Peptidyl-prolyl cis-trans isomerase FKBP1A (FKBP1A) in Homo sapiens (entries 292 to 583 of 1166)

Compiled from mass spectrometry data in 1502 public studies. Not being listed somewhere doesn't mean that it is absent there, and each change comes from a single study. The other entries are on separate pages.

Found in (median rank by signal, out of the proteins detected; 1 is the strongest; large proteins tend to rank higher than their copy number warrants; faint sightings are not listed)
- duodenum — rank 320 of 1500 (1 study)
- 3D intestinal model (Homo sapiens with Entamoeba histolytica) — rank 300 of 1200 (1 study)
- bone marrow mesenchymal stem cells — rank 450 of 2900 (2 studies, 300 to 600)
- skeletal muscle — rank 390 of 2100 (16 studies, middle half 310 to 710)
- pancreatic cancer cell lines — rank 500 of 3500 (1 study)
- A1847 cells — rank 560 of 4400 (1 study)
- HepAD38 cells — rank 560 of 4400 (1 study)
- HPAC cells — rank 420 of 2400 (3 studies, 400 to 1900)
- UT-7 cells — rank 650 of 5900 (1 study)
- pericytes (Homo sapiens with Severe acute respiratory syndrome coronavirus 2) — rank 680 of 6500 (1 study)
- colorectal cancer organoid cells — rank 580 of 4700 (2 studies, 270 to 900)
- SK-N-SH cells (Homo sapiens with Severe acute respiratory syndrome coronavirus 2) — rank 580 of 4600 (1 study)
- GAMG cells — rank 720 of 7000 (2 studies, 660 to 770)
- hESC-derived organoids — rank 730 of 7200 (1 study)
- internal thoracic artery endothelial cells — rank 470 of 3000 (1 study)
- articular chondrocytes — rank 730 of 7200 (1 study)
- NLF cells — rank 520 of 3600 (1 study)
- gingival crevicular fluid — rank 260 of 880 (1 study)
- Caki-1 cells — rank 410 of 2200 (3 studies, 370 to 520)
- T24 cells — rank 580 of 4400 (4 studies, 150 to 1800)
- saliva — rank 240 of 770 (9 studies, middle half 190 to 270)
- induced neurons — rank 700 of 6400 (5 studies, 110 to 2000)
- pancreatic islets — rank 600 of 4700 (3 studies, 550 to 2000)
- bronchoalveolar lavage fluid — rank 380 of 1900 (4 studies, 250 to 640)
- iPSC-derived cardiomyocytes — rank 600 of 4600 (8 studies, middle half 480 to 1100)
- PEER cells — rank 520 of 3400 (1 study)
- T47D cells — rank 530 of 3600 (5 studies, 140 to 1500)
- SH-SY5Y cells — rank 770 of 7300 (14 studies, middle half 510 to 4200)
- naive B cells — rank 520 of 3300 (2 studies, 270 to 760)
- MIA PaCa-2 cells — rank 650 of 5100 (13 studies, middle half 400 to 2200)
- ACHN cells — rank 530 of 3400 (1 study)
- PL-21 cells — rank 690 of 5700 (1 study)
- AMO-1 cells — rank 570 of 3900 (2 studies, 350 to 790)
- VL-17A cells — rank 710 of 6100 (1 study)
- Mono-Mac-6 cells — rank 710 of 6000 (1 study)
- Caki-2 cells — rank 420 of 2100 (2 studies, 380 to 460)
- dental pulp stem cells — rank 610 of 4400 (1 study)
- subcutaneous adipose tissue — rank 510 of 3100 (4 studies, 250 to 760)
- myoblasts (Homo sapiens with Zika virus) — rank 530 of 3300 (1 study)
- HEK293T cells — rank 680 of 5300 (46 studies, middle half 380 to 1200)
- THP-1 cells (Homo sapiens with Mycobacterium marinum) — rank 520 of 3100 (1 study)
- leukocytes — rank 280 of 880 (1 study)
- SW620 cells — rank 670 of 5000 (6 studies, 210 to 1200)
- A549 cells — rank 750 of 6200 (29 studies, middle half 450 to 1700)
- RPE1 cells — rank 520 of 3000 (6 studies, 100 to 2700)
- A2780 cells — rank 820 of 7300 (3 studies, 320 to 940)
- pluripotent stem cell-derived neurons — rank 610 of 4100 (1 study)
- SUP-T1 cells — rank 500 of 2700 (2 studies, 300 to 690)
- DKFZ-BT40 cells — rank 720 of 5600 (1 study)
- 3D intestinal model — rank 320 of 1100 (1 study)
- ME-1 cells — rank 740 of 5800 (1 study)
- U-937 cells — rank 680 of 4900 (7 studies, 250 to 4600)
- skin — rank 570 of 3400 (10 studies, middle half 320 to 1000)
- right ventricle myocardium — rank 500 of 2600 (1 study)
- NBL-S cells — rank 620 of 3900 (1 study)
- HPNE cells — rank 690 of 4900 (1 study)
- HepaRG cells — rank 460 of 2200 (3 studies, 390 to 1200)
- DKFZ-BT66 cells — rank 750 of 5700 (1 study)
- muscle-tendon tissue — rank 540 of 3000 (1 study)
- thoracic aorta — rank 820 of 6800 (1 study)
- paraganglioma — rank 590 of 3500 (1 study)
- SW480 cells — rank 820 of 6700 (8 studies, middle half 620 to 960)
- HFE cells — rank 410 of 1700 (1 study)
- umbilical cord blood — rank 470 of 2200 (1 study)
- MM.1S cells — rank 760 of 5600 (8 studies, middle half 450 to 1200)
- A431 cells — rank 790 of 6200 (4 studies, 85 to 3000)
- Ewing sarcoma cells — rank 870 of 7300 (1 study)
- CD4+ T cells — rank 900 of 7700 (3 studies, 41 to 1100)
- LS1034 cells — rank 910 of 7900 (1 study)
- Burkitt lymphoma tumor — rank 720 of 4900 (1 study)
- KARPAS-45 cells — rank 600 of 3400 (1 study)
- BT-549 cells — rank 760 of 5400 (2 studies, 140 to 1400)
- induced regulatory T cells — rank 610 of 3500 (1 study)
- articular cartilage — rank 630 of 3800 (2 studies, 300 to 960)
- NCI-H838 cells — rank 580 of 3100 (1 study)
- skin mast cells — rank 560 of 2900 (1 study)
- SK-N-SH cells (Homo sapiens with West Nile virus) — rank 580 of 3200 (1 study)
- pelvis — rank 760 of 5400 (1 study)
- brainstem organoids — rank 570 of 3000 (1 study)
- RD cells — rank 910 of 7700 (2 studies, 410 to 1400)
- sputum — rank 440 of 1800 (3 studies, 410 to 1400)
- transplanted colon organoids — rank 710 of 4700 (1 study)
- conventional CD4+ T cells — rank 570 of 3000 (1 study)
- C1R cells — rank 490 of 2200 (1 study)
- skeletal muscle fibers — rank 510 of 2400 (5 studies, 330 to 700)
- enteroids — rank 830 of 6300 (1 study)
- regulatory T cells — rank 580 of 3100 (1 study)
- urinary bladder — rank 580 of 3100 (2 studies, 520 to 640)
- ascending colon — rank 500 of 2300 (1 study)
- LM3 cells — rank 760 of 5300 (1 study)
- 22Rv1 cells — rank 740 of 5000 (8 studies, middle half 640 to 1100)
- medulloblastoma — rank 930 of 7700 (2 studies, 410 to 1400)
- pericytes — rank 850 of 6500 (1 study)
- OE33 cells — rank 720 of 4600 (2 studies, 380 to 1100)
- SCC61 cells — rank 610 of 3300 (1 study)
- perirhinal cortex — rank 750 of 4900 (1 study)
- K562 cells — rank 820 of 5900 (22 studies, middle half 430 to 1500)
- follicular fluid — rank 340 of 980 (1 study)
- dorsolateral prefrontal cortex — rank 570 of 2800 (1 study)
- LN-229 cells — rank 480 of 2000 (2 studies, 110 to 850)
- ileal surface epithelium — rank 350 of 1100 (1 study)
- SK-N-SH cells (Homo sapiens with Japanese encephalitis virus) — rank 610 of 3200 (1 study)
- naive T cells — rank 800 of 5400 (1 study)
- HaCaT cells — rank 520 of 2300 (10 studies, middle half 410 to 620)
- HK-2 cells (Homo sapiens with Severe acute respiratory syndrome coronavirus 2) — rank 720 of 4300 (1 study)
- HAP1 cells — rank 920 of 7100 (11 studies, middle half 440 to 1900)
- olfactory mucosa — rank 630 of 3300 (1 study)
- meibomian gland carcinoma cells — rank 670 of 3800 (1 study)
- endothelial cells — rank 560 of 2700 (2 studies, 220 to 910)
- tear fluid and conjunctival cells — rank 360 of 1100 (1 study)
- cortical neurons — rank 510 of 2200 (1 study)
- adipocytes — rank 670 of 3700 (2 studies, 600 to 740)
- OCI-AML5 cells — rank 840 of 5900 (1 study)
- VCaP cells — rank 870 of 6300 (2 studies, 240 to 1500)
- DAOY cells — rank 850 of 5900 (2 studies, 760 to 940)
- hepatocyte spheroids — rank 620 of 3200 (3 studies, 430 to 960)
- SKOV3-IP1 cells — rank 880 of 6300 (1 study)
- menstrual blood-derived mesenchymal stem cells — rank 400 of 1300 (1 study)
- DLD-1 cells — rank 720 of 4200 (8 studies, middle half 560 to 1100)
- Huh7 cells — rank 920 of 6900 (13 studies, middle half 390 to 1400)
- tonsil — rank 780 of 5000 (1 study)
- memory T cells — rank 830 of 5500 (1 study)
- premotor cortex — rank 680 of 3700 (1 study)
- colorectal tumor — rank 710 of 4000 (5 studies, 340 to 1300)
- drain fluid — rank 430 of 1500 (1 study)
- dentate gyrus — rank 780 of 4900 (1 study)
- AC16 cells (Homo sapiens with Severe acute respiratory syndrome coronavirus 2) — rank 740 of 4400 (1 study)
- bone marrow leukemic blasts — rank 520 of 2200 (1 study)
- Huh1 cells — rank 860 of 5900 (2 studies, 200 to 1500)
- WM-266-4 cells — rank 560 of 2500 (1 study)
- coronary artery smooth muscle cells — rank 680 of 3600 (2 studies, 540 to 820)
- U251 cells — rank 840 of 5400 (3 studies, 370 to 1000)
- reticulocytes — rank 390 of 1200 (1 study)
- activated CD4+ T cells — rank 670 of 3400 (1 study)
- H1944 cells — rank 590 of 2700 (1 study)
- white matter — rank 640 of 3100 (4 studies, 520 to 2500)
- JeKo-1 cells — rank 850 of 5500 (1 study)
- prostate — rank 580 of 2500 (3 studies, 450 to 1200)
- HMC3 cells — rank 1000 of 8100 (2 studies, 820 to 1200)
- CD3+ T cells — rank 640 of 3100 (1 study)
- monocyte-derived macrophages — rank 720 of 3900 (10 studies, middle half 300 to 960)
- HFFF-TERT fibroblasts (Homo sapiens with human cytomegalovirus) — rank 880 of 5800 (1 study)
- soleus muscle — rank 790 of 4700 (2 studies, 710 to 870)
- iPSC-derived retinal pigment epithelium — rank 1000 of 7600 (1 study)
- H1688 cells — rank 540 of 2200 (1 study)
- myocardium — rank 620 of 2800 (1 study)
- induced pluripotent stem cells — rank 980 of 7000 (20 studies, middle half 670 to 1300)
- THP-1 cells — rank 740 of 4000 (17 studies, middle half 520 to 940)
- BE(2)-C cells — rank 870 of 5400 (2 studies, 590 to 1100)
- dermal interstitial fluid — rank 260 of 480 (1 study)
- brain organoids (Homo sapiens with Oropouche virus) — rank 860 of 5200 (1 study)
- high-grade glioma — rank 700 of 3500 (2 studies, 380 to 1000)
- type 1 skeletal muscle fibers — rank 520 of 1900 (1 study)
- pluripotent stem cells — rank 890 of 5600 (1 study)
- bronchoalveolar lavage fluid (Homo sapiens with Severe acute respiratory syndrome coronavirus 2) — rank 320 of 720 (1 study)
- low-grade serous ovarian carcinoma cell lines — rank 880 of 5500 (1 study)
- rectal cancer — rank 750 of 4000 (1 study)
- glioblastoma — rank 720 of 3600 (7 studies, 320 to 2800)
- stratum corneum — rank 710 of 3500 (1 study)
- skeletal muscle organoids — rank 360 of 920 (1 study)
- EOL-1 cells — rank 920 of 5900 (1 study)
- synovial fibroblasts — rank 760 of 4100 (2 studies, 630 to 900)
- adipose tissue mast cells — rank 650 of 3000 (1 study)
- endometrial stromal cells — rank 430 of 1300 (1 study)
- SD-1 cells — rank 910 of 5700 (1 study)
- sonicate fluid — rank 520 of 1900 (2 studies, 140 to 910)
- AC16 cells — rank 980 of 6500 (2 studies, 380 to 1600)
- pancreatic stroma — rank 890 of 5300 (1 study)
- SUIT-2 cells — rank 590 of 2300 (2 studies, 500 to 670)
- olfactory neuroepithelial cells — rank 660 of 2900 (1 study)
- LNCaP cells — rank 950 of 6000 (7 studies, 410 to 2000)
- gingiva — rank 470 of 1400 (1 study)
- A431/CCKBR cells — rank 740 of 3500 (1 study)
- MKN cells — rank 580 of 2200 (1 study)
- PNT1A cells — rank 900 of 5300 (1 study)
- intestine — rank 600 of 2400 (2 studies, 280 to 930)
- A549 cells (Homo sapiens with Severe acute respiratory syndrome coronavirus 2) — rank 790 of 4100 (4 studies, 210 to 1900)
- skin-derived mast cells — rank 800 of 4100 (1 study)
- carotid atherosclerotic plaque — rank 690 of 3000 (2 studies, 540 to 840)
- differentiated SH-SY5Y cells — rank 460 of 1300 (1 study)
- RS4;11 cells — rank 960 of 5800 (1 study)
- SK-N-BE(2) cells — rank 1000 of 6600 (2 studies, 29 to 2000)
- SW1463 cells — rank 1200 of 8600 (1 study)
- Expi293F cells — rank 740 of 3400 (1 study)
- SK-N-SH cells — rank 740 of 3300 (1 study)
- Ramos cells — rank 860 of 4500 (5 studies, 510 to 1400)
- peripheral blood leukemia cells — rank 960 of 5600 (3 studies, 900 to 1400)
- podocytes — rank 660 of 2700 (2 studies, 610 to 720)
- NUGC cells — rank 610 of 2200 (1 study)
- primary hepatocytes — rank 910 of 4900 (3 studies, 910 to 940)
- left ventricle myocardium — rank 670 of 2700 (3 studies, 360 to 960)
- placenta — rank 520 of 1600 (3 studies, 500 to 1600)
- pancreatic tumor stroma — rank 570 of 1900 (1 study)
- iPSC-derived neurons — rank 1100 of 6600 (5 studies, 150 to 2600)
- CD34+ bone marrow cells — rank 840 of 4100 (1 study)
- MCF-7 cells — rank 880 of 4400 (26 studies, middle half 330 to 1600)
- colon organoids — rank 770 of 3300 (3 studies, 160 to 1700)
- ChiPS4 cells — rank 820 of 3900 (1 study)
- infrarenal aorta — rank 640 of 2300 (1 study)
- pancreatic ductal adenocarcinoma cells — rank 510 of 1400 (1 study)
- chorionic villi — rank 520 of 1500 (1 study)
- colon cancer cells — rank 1000 of 6100 (1 study)
- ileum — rank 800 of 3500 (1 study)
- pancreatic tumor — rank 960 of 5100 (4 studies, 440 to 1800)
- colon — rank 890 of 4300 (6 studies, 300 to 1300)
- ocular surface — rank 540 of 1600 (1 study)
- cultured cancer cells — rank 1200 of 8300 (1 study)
- skull — rank 880 of 4200 (2 studies, 790 to 970)
- uterine fluid — rank 670 of 2400 (1 study)
- breast cell lines — rank 660 of 2300 (1 study)
- T-ALL cells — rank 950 of 4800 (2 studies, 650 to 1200)
- RKO cells — rank 1000 of 5200 (9 studies, middle half 830 to 1700)
- MM6 cells — rank 1100 of 5900 (1 study)
- monocytes — rank 740 of 2900 (4 studies, 160 to 1600)
- PeTa cells — rank 840 of 3700 (1 study)
- glomerulus — rank 600 of 1900 (3 studies, 340 to 620)
- AML blasts — rank 990 of 5000 (1 study)
- SeAx cells — rank 820 of 3500 (1 study)
- HCT116 cells — rank 940 of 4500 (31 studies, middle half 630 to 1600)
- TT cells — rank 1300 of 8100 (1 study)
- SKM-1 cells — rank 1100 of 6000 (1 study)
- oral squamous cell carcinoma tissue — rank 580 of 1700 (1 study)
- surgical drain fluid — rank 580 of 1700 (1 study)
- jejunal mucosa — rank 1100 of 6400 (1 study)
- brainstem — rank 900 of 4000 (1 study)
- U2OS cells — rank 990 of 4800 (16 studies, middle half 540 to 1400)
- esophageal epithelium — rank 710 of 2500 (1 study)
- H460 cells — rank 980 of 4800 (2 studies, 560 to 1400)
- HEL92.1.7 cells — rank 1100 of 5800 (1 study)
- hepatocyte-like cells — rank 830 of 3300 (1 study)
- low-density neutrophils — rank 830 of 3200 (1 study)
- vertebra — rank 1100 of 5700 (1 study)
- NCI-H660 cells — rank 1400 of 9500 (1 study)
- NCI-H23 cells — rank 1100 of 5400 (2 studies, 780 to 1400)
- middle temporal gyrus — rank 840 of 3200 (1 study)
- visceral adipose tissue — rank 700 of 2300 (3 studies, 230 to 740)
- pancreas — rank 880 of 3600 (6 studies, 480 to 2500)
- esophagus — rank 1000 of 4600 (4 studies, 390 to 3400)
- right atrium — rank 1100 of 5200 (2 studies, 1000 to 1100)
- frontal cortex — rank 880 of 3500 (6 studies, 220 to 2500)
- U-87 MG cells — rank 1300 of 7400 (3 studies, 660 to 2400)
- carotid artery — rank 690 of 2200 (1 study)
- occipital artery — rank 970 of 4200 (1 study)
- blood serum — rank 540 of 1300 (1 study)
- cerebellum — rank 910 of 3700 (3 studies, 610 to 940)
- skeletal muscle myotubes — rank 880 of 3400 (2 studies, 98 to 1700)
- JSQ-3 cells — rank 860 of 3300 (1 study)
- C-28/I2 cells — rank 930 of 3800 (1 study)
- prefrontal cortex — rank 1100 of 5100 (2 studies, 260 to 1900)
- cortical plate — rank 770 of 2600 (1 study)
- bile duct — rank 1000 of 4600 (1 study)
- olfactory bulb — rank 850 of 3000 (2 studies, 590 to 1100)
- hepatic progenitor cells — rank 890 of 3400 (1 study)
- limbal epithelial stem cells — rank 980 of 4100 (1 study)
- bone marrow plasma cells — rank 970 of 3900 (1 study)
- cerebral organoids — rank 1200 of 6500 (6 studies, 140 to 3400)
- heart — rank 920 of 3500 (4 studies, 380 to 1600)
- H226 cells — rank 870 of 3100 (1 study)
- pancreatic stellate cells — rank 800 of 2600 (2 studies, 83 to 1500)
- LS180 cells — rank 1600 of 11000 (1 study)
- Patu-T cells — rank 820 of 2800 (1 study)
- neural progenitor cells — rank 1300 of 6500 (4 studies, 530 to 4000)
- tumor-associated macrophages — rank 1100 of 4700 (2 studies, 730 to 1400)
- mature scar — rank 590 of 1400 (1 study)
- decidua — rank 680 of 1900 (1 study)
- wound fluid — rank 430 of 750 (1 study)
- ACH-3P cells — rank 800 of 2600 (1 study)
- distal colon — rank 620 of 1600 (1 study)
- neural stem cell spheroids — rank 810 of 2600 (1 study)
- jejunal enteroids — rank 1300 of 6700 (1 study)
- MRC-5 cells — rank 950 of 3600 (2 studies, 240 to 1700)
- Tig120 fibroblasts — rank 940 of 3500 (1 study)
- left atrial appendage — rank 750 of 2200 (1 study)
- placenta barrier model — rank 1300 of 7000 (1 study)
- H9 embryonic stem cells — rank 1100 of 4600 (1 study)
- lung tumor — rank 1100 of 4700 (5 studies, 490 to 2200)
- ReN-derived astrocytes — rank 780 of 2300 (1 study)
- NCI-H2030 cells — rank 1200 of 5600 (2 studies, 260 to 2200)
- medulloblastoma tumor — rank 1500 of 8300 (1 study)
- COR-L24 cells — rank 1500 of 8500 (1 study)
- HFE145 cells — rank 800 of 2400 (1 study)
- OMM2.3 cells — rank 940 of 3300 (1 study)
- HEK293T cells (Homo sapiens with Severe acute respiratory syndrome coronavirus 2) — rank 1200 of 5200 (1 study)
- colorectal adenoma — rank 1200 of 5200 (2 studies, 900 to 1500)
- renal proximal tubular epithelial cells (Homo sapiens with BK polyomavirus) — rank 1300 of 6400 (1 study)
- left atrium — rank 1200 of 5300 (1 study)
- gingival fibroblasts (Homo sapiens with Human alphaherpesvirus 1) — rank 1200 of 5200 (1 study)
- pancreatic tumor epithelium — rank 930 of 3200 (1 study)
- WaGa cells (Homo sapiens with Merkel cell polyomavirus) — rank 1100 of 4200 (1 study)
- peripheral blood AML blasts — rank 1200 of 5500 (1 study)
- MO3.13 cells — rank 940 of 3200 (1 study)
- GP2d cells — rank 1300 of 6200 (1 study)